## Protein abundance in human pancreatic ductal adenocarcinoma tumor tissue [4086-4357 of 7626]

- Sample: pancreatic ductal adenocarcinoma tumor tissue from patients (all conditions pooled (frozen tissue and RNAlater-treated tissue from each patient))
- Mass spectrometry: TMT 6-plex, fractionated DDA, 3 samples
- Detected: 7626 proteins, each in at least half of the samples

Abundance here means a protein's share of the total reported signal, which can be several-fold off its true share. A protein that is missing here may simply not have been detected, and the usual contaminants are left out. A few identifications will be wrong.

gene	accession	description	abundance (ppm)
RRP1B	Q14684	Ribosomal RNA processing protein 1 homolog B	21
RTF2	Q9BY42	Replication termination factor 2	21
TRIM56	Q9BRZ2	E3 ubiquitin-protein ligase TRIM56	21
PPP6R3	Q5H9R7	Serine/threonine-protein phosphatase 6 regulatory subunit 3	21
RDH13	Q8NBN7	Retinol dehydrogenase 13	21
BTK	Q06187	Tyrosine-protein kinase BTK	21
METTL13	Q8N6R0	eEF1A lysine and N-terminal methyltransferase	21
C11orf54	Q9H0W9	Ester hydrolase C11orf54	21
PIK3CD	O00329	Phosphatidylinositol 4,5-bisphosphate 3-kinase catalytic subunit delta isoform	21
IKBKG	Q9Y6K9	NF-kappa-B essential modulator	21
RNF14	Q9UBS8	E3 ubiquitin-protein ligase RNF14	21
HERC2	O95714	E3 ubiquitin-protein ligase HERC2	21
IGHV2-70D	A0A0C4DH43	Immunoglobulin heavy variable 2-70D	21
DMAC2L	Q99766	ATP synthase subunit s, mitochondrial	21
LAMA1	P25391	Laminin subunit alpha-1	21
REG3G	Q6UW15	Regenerating islet-derived protein 3-gamma	21
IWS1	Q96ST2	Protein IWS1 homolog	21
SPG21	Q9NZD8	Maspardin	21
MALT1	Q9UDY8	Mucosa-associated lymphoid tissue lymphoma translocation protein 1	21
CWF19L1	Q69YN2	CWF19-like protein 1	21
HOOK1	Q9UJC3	Protein Hook homolog 1	21
NDUFA3	O95167	NADH dehydrogenase [ubiquinone] 1 alpha subcomplex subunit 3	21
JAM3	Q9BX67	Junctional adhesion molecule C	21
DIDO1	Q9BTC0	Death-inducer obliterator 1	21
SLC27A3	Q5K4L6	Long-chain fatty acid transport protein 3	21
SCLT1	Q96NL6	Sodium channel and clathrin linker 1	21
SLC30A9	Q6PML9	Proton-coupled zinc antiporter SLC30A9, mitochondrial	21
GUCY1A1	Q02108	Guanylate cyclase soluble subunit alpha-1	21
FAF1	Q9UNN5	FAS-associated factor 1	21
ARHGEF40	Q8TER5	Rho guanine nucleotide exchange factor 40	21
F12	P00748	Coagulation factor XII	21
CHCHD4	Q8N4Q1	Mitochondrial intermembrane space import and assembly protein 40	21
BORCS5	Q969J3	BLOC-1-related complex subunit 5	21
EARS2	Q5JPH6	Nondiscriminating glutamyl-tRNA synthetase EARS2, mitochondrial	21
STRA6	Q9BX79	Receptor for retinol uptake STRA6	21
VGF	O15240	Neurosecretory protein VGF	21
TMEM245	Q9H330	Transmembrane protein 245	21
DCP1A	Q9NPI6	mRNA-decapping enzyme 1A	21
UBE2V2	Q15819	Ubiquitin-conjugating enzyme E2 variant 2	21
TGFB1	P01137	Transforming growth factor beta-1 proprotein	21
PCDH1	Q08174	Protocadherin-1	21
STEAP4	Q687X5	Metalloreductase STEAP4	21
SMPDL3B	Q92485	Acid sphingomyelinase-like phosphodiesterase 3b	21
SLC39A14	Q15043	Metal cation symporter ZIP14	21
DDA1	Q9BW61	DET1- and DDB1-associated protein 1	21
UBQLN4	Q9NRR5	Ubiquilin-4	21
ARL8B	Q9NVJ2	ADP-ribosylation factor-like protein 8B	21
TPST2	O60704	Protein-tyrosine sulfotransferase 2	21
INTS5	Q6P9B9	Integrator complex subunit 5	21
CTIF	O43310	CBP80/20-dependent translation initiation factor	21
CEBPZ	Q03701	CCAAT/enhancer-binding protein zeta	21
ASCC2	Q9H1I8	Activating signal cointegrator 1 complex subunit 2	21
CSNK1D/CSNK1E	P48730	Casein kinase I isoform delta	21
APOL3	O95236	Apolipoprotein L3	21
CYP7B1	O75881	Cytochrome P450 7B1	21
TANC2	Q9HCD6	Protein TANC2	21
AGAP3	Q96P47	Arf-GAP with GTPase, ANK repeat and PH domain-containing protein 3	21
SIPA1	Q96FS4	Signal-induced proliferation-associated protein 1	21
RBM6	P78332	RNA-binding protein 6	21
CDIPT	O14735	CDP-diacylglycerol--inositol 3-phosphatidyltransferase	21
NDUFB7	P17568	NADH dehydrogenase [ubiquinone] 1 beta subcomplex subunit 7	21
ERGIC3	Q9Y282	Endoplasmic reticulum-Golgi intermediate compartment protein 3	21
CHD2	O14647	Chromodomain-helicase-DNA-binding protein 2	21
ITLN1	Q8WWA0	Intelectin-1	21
UBQLN1	Q9UMX0	Ubiquilin-1	21
CBS	P35520	Cystathionine beta-synthase	21
SYNM	O15061	Synemin	21
RBCK1	Q9BYM8	RanBP-type and C3HC4-type zinc finger-containing protein 1	21
NPC1	O15118	NPC intracellular cholesterol transporter 1	21
MRPS15	P82914	Small ribosomal subunit protein uS15m	21
YES1	P07947	Tyrosine-protein kinase Yes	21
DNMT1	P26358	DNA (cytosine-5)-methyltransferase 1	21
FAM177A1	Q8N128	Protein FAM177A1	21
F13B	P05160	Coagulation factor XIII B chain	21
RIN2	Q8WYP3	Ras and Rab interactor 2	21
NUDT19	A8MXV4	Acyl-coenzyme A diphosphatase NUDT19	21
SH2D4A	Q9H788	SH2 domain-containing protein 4A	21
CAMSAP2	Q08AD1	Calmodulin-regulated spectrin-associated protein 2	20
HLA-DMB	P28068	HLA class II histocompatibility antigen, DM beta chain	20
GADD45GIP1	Q8TAE8	Large ribosomal subunit protein mL64	20
CELA2B	P08218	Chymotrypsin-like elastase family member 2B	20
MMP10	P09238	Stromelysin-2	20
HSPA13	P48723	Heat shock 70 kDa protein 13	20
CLUH	O75153	Clustered mitochondria protein homolog	20
UBR3	Q6ZT12	E3 ubiquitin-protein ligase UBR3	20
MTMR14	Q8NCE2	Phosphatidylinositol-3,5-bisphosphate 3-phosphatase MTMR14	20
MRPL58	Q14197	Large ribosomal subunit protein mL62	20
PRTFDC1	Q9NRG1	Phosphoribosyltransferase domain-containing protein 1	20
COA6	Q5JTJ3	Cytochrome c oxidase assembly factor 6 homolog	20
PUM3	Q15397	Pumilio homolog 3	20
NCALD	P61601	Neurocalcin-delta	20
ATE1	O95260	Arginyl-tRNA--protein transferase 1	20
SELENOH	Q8IZQ5	Selenoprotein H	20
ADNP	Q9H2P0	Activity-dependent neuroprotector homeobox protein	20
RPTOR	Q8N122	Regulatory-associated protein of mTOR	20
GNAI1	P63096	Guanine nucleotide-binding protein G(i) subunit alpha-1	20
POLR2C	P19387	DNA-directed RNA polymerase II subunit RPB3	20
ALPL	P05186	Alkaline phosphatase, tissue-nonspecific isozyme	20
SLC43A2	Q8N370	Large neutral amino acids transporter small subunit 4	20
DGUOK	Q16854	Deoxyguanosine kinase, mitochondrial	20
RRP1	P56182	Ribosomal RNA processing protein 1 homolog A	20
CTSL	P07711	Procathepsin L	20
LDAH	Q9H6V9	Lipid droplet-associated hydrolase	20
CLPP	Q16740	ATP-dependent Clp protease proteolytic subunit, mitochondrial	20
AP5B1	Q2VPB7	AP-5 complex subunit beta-1	20
GATAD2B	Q8WXI9	Transcriptional repressor p66-beta	20
SLC12A9	Q9BXP2	Solute carrier family 12 member 9	20
PTMS	P20962	Parathymosin	20
CHST14	Q8NCH0	Carbohydrate sulfotransferase 14	20
LRCH1	Q9Y2L9	Leucine-rich repeat and calponin homology domain-containing protein 1	20
MRPL18	Q9H0U6	Large ribosomal subunit protein uL18m	20
WASHC3	Q9Y3C0	WASH complex subunit 3	20
RASA2	Q15283	Ras GTPase-activating protein 2	20
NAA10	P41227	N-alpha-acetyltransferase 10	20
MAP2	P11137	Microtubule-associated protein 2	20
FMC1	Q96HJ9	Protein FMC1 homolog	20
DDX41	Q9UJV9	Probable ATP-dependent RNA helicase DDX41	20
MT-CYB	P00156	Cytochrome b	20
GPX7	Q96SL4	Glutathione peroxidase 7	20
TMEM11	P17152	Transmembrane protein 11, mitochondrial	20
PDP1	Q9P0J1	[Pyruvate dehydrogenase [acetyl-transferring]]-phosphatase 1, mitochondrial	20
SIN3B	O75182	Paired amphipathic helix protein Sin3b	20
GET4	Q7L5D6	Golgi to ER traffic protein 4 homolog	20
NRCAM	Q92823	Neuronal cell adhesion molecule	20
NFYC	Q13952	Nuclear transcription factor Y subunit gamma	20
INPP5A	Q14642	Inositol polyphosphate-5-phosphatase A	20
BCL10	O95999	B-cell lymphoma/leukemia 10	20
OCLN	Q16625	Occludin	20
WDR20	Q8TBZ3	WD repeat-containing protein 20	20
PRKAB1	Q9Y478	5'-AMP-activated protein kinase subunit beta-1	20
RUFY3	Q7L099	Protein RUFY3	20
MRPS35	P82673	Small ribosomal subunit protein mS35	20
NME7	Q9Y5B8	Nucleoside diphosphate kinase homolog 7	20
ZKSCAN1	P17029	Zinc finger protein with KRAB and SCAN domains 1	20
CDA	P32320	Cytidine deaminase	20
MORF4L1	Q9UBU8	Mortality factor 4-like protein 1	20
CST1	P01037	Cystatin-SN	20
DCUN1D3	Q8IWE4	DCN1-like protein 3	20
PNPO	Q9NVS9	Pyridoxine-5'-phosphate oxidase	20
ECHDC2	Q86YB7	Enoyl-CoA hydratase domain-containing protein 2, mitochondrial	20
RRM1	P23921	Ribonucleoside-diphosphate reductase large subunit	20
CHMP1A	Q9HD42	Charged multivesicular body protein 1a	20
SLC25A40	Q8TBP6	Mitochondrial glutathione transporter SLC25A40	20
GEMIN4	P57678	Gem-associated protein 4	20
NARS2	Q96I59	Asparaginyl-tRNA synthetase	20
DTNA	Q9Y4J8	Dystrobrevin alpha	20
BLOC1S3	Q6QNY0	Biogenesis of lysosome-related organelles complex 1 subunit 3	20
ADPRH	P54922	ADP-ribosylhydrolase ARH1	20
CNTN1	Q12860	Contactin-1	20
ARHGEF11	O15085	Rho guanine nucleotide exchange factor 11	20
SMG1	Q96Q15	Serine/threonine-protein kinase SMG1	20
TOR4A	Q9NXH8	Torsin-4A	20
CXorf38	Q8TB03	Uncharacterized protein CXorf38	20
CASKIN2	Q8WXE0	Caskin-2	20
KCTD14	Q9BQ13	BTB/POZ domain-containing protein KCTD14	20
C2	P06681	Complement C2	20
ADO	Q96SZ5	2-aminoethanethiol dioxygenase	20
PDE3A	Q14432	cGMP-inhibited 3',5'-cyclic phosphodiesterase 3A	20
PTDSS1	P48651	Phosphatidylserine synthase 1	20
RNF31	Q96EP0	E3 ubiquitin-protein ligase RNF31	20
SLC11A1	P49279	Natural resistance-associated macrophage protein 1	20
DHX32	Q7L7V1	Putative pre-mRNA-splicing factor ATP-dependent RNA helicase DHX32	20
IFNGR1	P15260	Interferon gamma receptor 1	20
CNOT2	Q9NZN8	CCR4-NOT transcription complex subunit 2	20
PLPP1	O14494	Phospholipid phosphatase 1	20
H3BN98	H3BN98	40S ribosomal protein S15a	20
TMED1	Q13445	Transmembrane emp24 domain-containing protein 1	20
TAF6	P49848	Transcription initiation factor TFIID subunit 6	20
DPY19L3	Q6ZPD9	Protein C-mannosyl-transferase DPY19L3	20
SLC4A2	P04920	Anion exchange protein 2	20
IGF2BP2	Q9Y6M1	Insulin-like growth factor 2 mRNA-binding protein 2	20
SYVN1	Q86TM6	E3 ubiquitin-protein ligase synoviolin	20
SRPK1	Q96SB4	SRSF protein kinase 1	19
HSBP1	O75506	Heat shock factor-binding protein 1	19
NDUFB1	O75438	NADH dehydrogenase [ubiquinone] 1 beta subcomplex subunit 1	19
NOL6	Q9H6R4	Nucleolar protein 6	19
UBE2G1	P62253	Ubiquitin-conjugating enzyme E2 G1	19
SEPTIN1	Q8WYJ6	Septin-1	19
RNF2	Q99496	E3 ubiquitin-protein ligase RING2	19
PLEKHF2	Q9H8W4	Pleckstrin homology domain-containing family F member 2	19
SELENOS	Q9BQE4	Selenoprotein S	19
PIP4K2B	P78356	Phosphatidylinositol 5-phosphate 4-kinase type-2 beta	19
DHX8	Q14562	ATP-dependent RNA helicase DHX8	19
TIA1	P31483	Cytotoxic granule associated RNA binding protein TIA1	19
ADPRS	Q9NX46	ADP-ribosylhydrolase ARH3	19
GSTM4	Q03013	Glutathione S-transferase Mu 4	19
MEGF6	O75095	Multiple epidermal growth factor-like domains protein 6	19
FYTTD1	Q96QD9	UAP56-interacting factor	19
PCBP3	P57721	Poly(rC)-binding protein 3	19
BMS1	Q14692	Ribosome biogenesis protein BMS1 homolog	19
RASA4/RASA4B	O43374	Ras GTPase-activating protein 4	19
XIAP	P98170	E3 ubiquitin-protein ligase XIAP	19
GRAMD4	Q6IC98	GRAM domain-containing protein 4	19
HGH1	Q9BTY7	Protein HGH1 homolog	19
MAT1A	Q00266	S-adenosylmethionine synthase isoform type-1	19
PHF2	O75151	Lysine-specific demethylase PHF2	19
ADGRG1	Q9Y653	Adhesion G-protein coupled receptor G1	19
DMXL1	Q9Y485	DmX-like protein 1	19
SERINC1	Q9NRX5	Serine incorporator 1	19
IMPACT	Q9P2X3	Protein IMPACT	19
MANBA	O00462	Beta-mannosidase	19
HSPA4L	O95757	Heat shock 70 kDa protein 4L	19
INMT	O95050	Indolethylamine N-methyltransferase	19
HMGN1	P05114	Non-histone chromosomal protein HMG-14	19
OSGEP	Q9NPF4	tRNA N6-adenosine threonylcarbamoyltransferase	19
IGHV5-10-1	A0A0J9YXX1	Immunoglobulin heavy variable 5-10-1	19
ECHDC3	Q96DC8	Enoyl-CoA hydratase domain-containing protein 3, mitochondrial	19
MTX2	O75431	Metaxin-2	19
CCS	O14618	Copper chaperone for superoxide dismutase	19
PARS2	Q7L3T8	Probable proline--tRNA ligase, mitochondrial	19
NLRP2	Q9NX02	NACHT, LRR and PYD domains-containing protein 2	19
GPR107	Q5VW38	Protein GPR107	19
VIRMA	Q69YN4	Protein virilizer homolog	19
HEATR5B	Q9P2D3	HEAT repeat-containing protein 5B	19
RLIG1	Q8N999	RNA ligase 1	19
PPP1R12B	O60237	Protein phosphatase 1 regulatory subunit 12B	19
NDE1	Q9NXR1	Nuclear distribution protein nudE homolog 1	19
MOB2	Q70IA6	MOB kinase activator 2	19
SYNRG	Q9UMZ2	Synergin gamma	19
TMEM30A	Q9NV96	Cell cycle control protein 50A	19
FBXO22	Q8NEZ5	F-box only protein 22	19
KIF1C	O43896	Kinesin-like protein KIF1C	19
GPR89B/GPR89A	P0CG08	Golgi pH regulator B	19
ITGA7	Q13683	Integrin alpha-7	19
STK11IP	Q8N1F8	Serine/threonine-protein kinase 11-interacting protein	19
CRYBG3	Q68DQ2	Very large A-kinase anchor protein	19
NCBP2	P52298	Nuclear cap-binding protein subunit 2	19
FAM120C	Q9NX05	Constitutive coactivator of PPAR-gamma-like protein 2	19
C1QTNF5	Q9BXJ0	Complement C1q tumor necrosis factor-related protein 5	19
ORC5	O43913	Origin recognition complex subunit 5	19
DENND2B	P78524	DENN domain-containing protein 2B	19
CLCN7	P51798	H(+)/Cl(-) exchange transporter 7	19
IGKV1-17	P01599	Immunoglobulin kappa variable 1-17	19
HARS2	P49590	Histidine--tRNA ligase, mitochondrial	19
SAMD4B	Q5PRF9	Protein Smaug homolog 2	19
USP16	Q9Y5T5	Ubiquitin carboxyl-terminal hydrolase 16	19
FMO1	Q01740	Flavin-containing monooxygenase 1	19
TMEM263	Q8WUH6	Transmembrane protein 263	19
TMEM120A	Q9BXJ8	Transmembrane protein 120A	19
RBM27	Q9P2N5	RNA-binding protein 27	19
TPRKB	Q9Y3C4	EKC/KEOPS complex subunit TPRKB	19
HOPX	Q9BPY8	Homeodomain-only protein	19
IGLV1-51	P01701	Immunoglobulin lambda variable 1-51	19
LRRC57	Q8N9N7	Leucine-rich repeat-containing protein 57	19
ENPP2	Q13822	Autotaxin	19
BID	P55957	BH3-interacting domain death agonist	19
PATL1	Q86TB9	Protein PAT1 homolog 1	19
CCDC71L	Q8N9Z2	Coiled-coil domain-containing protein 71L	19
CHLSN	Q9BRJ6	Protein cholesin	19
RALGAPA2	Q2PPJ7	Ral GTPase-activating protein subunit alpha-2	19
PPP4R2	Q9NY27	Serine/threonine-protein phosphatase 4 regulatory subunit 2	19
INTS8	Q75QN2	Integrator complex subunit 8	19
COL6A6	A6NMZ7	Collagen alpha-6(VI) chain	19
LRATD2	Q96KN1	Protein LRATD2	19
PGP	A6NDG6	Glycerol-3-phosphate phosphatase	18
PLEKHA5	Q9HAU0	Pleckstrin homology domain-containing family A member 5	18
ERCC3	P19447	General transcription and DNA repair factor IIH helicase/translocase subunit XPB	18
TRMT112	Q9UI30	Multifunctional methyltransferase subunit TRM112-like protein	18
FBXO6	Q9NRD1	F-box only protein 6	18
BABAM2	Q9NXR7	BRISC and BRCA1-A complex member 2	18
FIBP	O43427	Acidic fibroblast growth factor intracellular-binding protein	18
TOMM34	Q15785	Mitochondrial import receptor subunit TOM34	18
S100A2	P29034	Protein S100-A2	18
ABCA6	Q8N139	ATP-binding cassette sub-family A member 6	18
LIPA	P38571	Lysosomal acid lipase/cholesteryl ester hydrolase	18
MRPS9	P82933	Small ribosomal subunit protein uS9m	18
YAP1	P46937	Transcriptional coactivator YAP1	18
MRRF	Q96E11	Ribosome-recycling factor, mitochondrial	18
HMG20A	Q9NP66	High mobility group protein 20A	18
CD300A	Q9UGN4	CMRF35-like molecule 8	18
TERF2IP	Q9NYB0	Telomeric repeat-binding factor 2-interacting protein 1	18
DDHD2	O94830	Triacylglycerol hydrolase DDHD2	18